Bos taurus TPX2 – Targeting protein for Xklp2

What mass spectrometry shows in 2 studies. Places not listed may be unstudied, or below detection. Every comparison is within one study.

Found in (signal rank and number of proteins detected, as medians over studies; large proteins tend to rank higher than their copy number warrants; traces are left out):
- MDBK cells	no. 2000 of 3100 (1 study)
- MDBK cells (Bos taurus with Caprine alphaherpesvirus 1)	no. 2000 of 3100 (1 study)

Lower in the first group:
- conventional differentiation medium vs undifferentiated myoblasts in myoblast medium, in primary bovine myoblast lines derived from skeletal muscle and expanded in culture: 3.4× (n=2)